Title: Homo sapiens RCBTB2 – RCC1 and BTB domain-containing protein 2

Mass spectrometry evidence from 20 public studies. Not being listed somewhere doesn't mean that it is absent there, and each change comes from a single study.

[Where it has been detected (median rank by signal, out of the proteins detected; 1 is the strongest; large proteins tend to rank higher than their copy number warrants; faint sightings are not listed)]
* germinal vesicle oocytes  rank 2900 of 6000 (1 study)
* 2-cell embryo  rank 3400 of 6100 (1 study)
* sperm  rank 3200 of 5000 (1 study)
* embryoid bodies  rank 5900 of 9000 (1 study)
* D283 Med cells  rank 6600 of 9600 (1 study)

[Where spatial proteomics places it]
* cytosol  NCI-H727 cells

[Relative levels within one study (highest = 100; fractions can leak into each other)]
* MOLT-14 cells 100, MOLT-13 cells 88, P12-ICHIKAWA cells 43, Kasumi-10 cells 43, down to Jurkat cells 7

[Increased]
* EBV infection (4 days) vs uninfected [primary B cells isolated from human peripheral blood and cultured]: 3.7x (n=3)
* EBV infection (7 days) vs uninfected [primary B cells isolated from human peripheral blood and cultured]: 5.5x (n=3)
* EBV infection (14 days) vs uninfected [primary B cells isolated from human peripheral blood and cultured]: 7.4x (n=3)
* EBV infection (28 days) vs uninfected [primary B cells isolated from human peripheral blood and cultured]: 9.3x (n=3)
* MG132 (from 2 h after infection) vs no MG132, in vaccinia virus infection at 12 h [human HFFF-TERT fibroblasts]: 1.7x (n=3)
* day 1 vs day 0 of neuronal differentiation [H9 human embryonic stem cells differentiating into induced neurons by NGN2 induction]: 1.4x (n=2)
* day 4 vs day 0 of neuronal differentiation [H9 human embryonic stem cells differentiating into induced neurons by NGN2 induction]: 1.4x (n=2)
* day 6 vs day 0 of neuronal differentiation [H9 human embryonic stem cells differentiating into induced neurons by NGN2 induction]: 1.4x (n=2)
* day 8 vs day 0 of neuronal differentiation [H9 human embryonic stem cells differentiating into induced neurons by NGN2 induction]: 1.4x (n=2)
* day 12 vs day 0 of neuronal differentiation [H9 human embryonic stem cells differentiating into induced neurons by NGN2 induction]: 1.3x (n=2)
* day 14 of neuronal induction vs undifferentiated iPSCs [human iPSC-derived cells carrying doxycycline-inducible NGN2, cultured feeder-free]: 1.7x (n=3)
* day 3 of neuronal differentiation vs undifferentiated iPSCs [human KOLF2.1J iPSCs differentiated into neurons in culture]: 1.7x (n=5)
* day 7 of neuronal differentiation vs undifferentiated iPSCs [human KOLF2.1J iPSCs differentiated into neurons in culture]: 2.1x (n=5)
* day 10 of neuronal differentiation vs undifferentiated iPSCs [human KOLF2.1J iPSCs differentiated into neurons in culture]: 2.3x (n=5)
* day 14 of neuronal differentiation vs undifferentiated iPSCs [human KOLF2.1J iPSCs differentiated into neurons in culture]: 2.4x (n=5); this study has 2 more such comparisons
* palbociclib (7 days) vs DMSO, in serum-containing medium [human MDA-MB-231 breast cancer cells]: 1.7x (n=2)
* palbociclib (7 days) vs DMSO, serum-free medium for the last 24 h [human MDA-MB-231 breast cancer cells]: 1.6x (n=3)
* DOT1L inhibitor plus EZH2 inhibitor vs DMSO [human OCI-Ly8 diffuse large B cell lymphoma cells]: 1.7x (n=4)
* differentiation for 10 days vs undifferentiated, wild type [human SH-SY5Y neuroblastoma cells]: quantified only in WT differentiated 10 (n=3)
* prostratin vs untreated [human U1 promonocytic cells latently infected with HIV-1]: 2.4x (n=3)
* prostratin vs untreated [human U937 promonocytic cells]: 2x (n=3)

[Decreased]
* invasive carcinoma vs FOXJ1-negative epithelium [laser-microdissected epithelial cells from human fallopian tube lesions and high-grade serous carcinoma]: 1.8x (n=6)
* iPSC 201B7 vs parental dermal fibroblasts [human induced pluripotent stem cells 201B7 vs human dermal fibroblasts HDF1388 in culture]: 1.7x (n=3)
* 3 nM carfilzomib (16 h) vs DMSO [human OPM2 multiple myeloma cells]: 1.5x (n=3)
* 500 nM brequinar (7 days) vs DMSO [human PaTu-8902 pancreatic cancer cells]: 1.6x (n=3)
* 5 uM brequinar (7 days) vs DMSO [human PaTu-8902 pancreatic cancer cells]: 1.7x (n=3)

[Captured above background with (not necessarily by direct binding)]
* BirA-TRIM2 wild type vs BirA alone, both with proteasome inhibitor [streptavidin pull-downs of biotinylated AviTag-ubiquitin from human HEK293T cells co-expressing HA-BirA fusions]: 2x (n=4)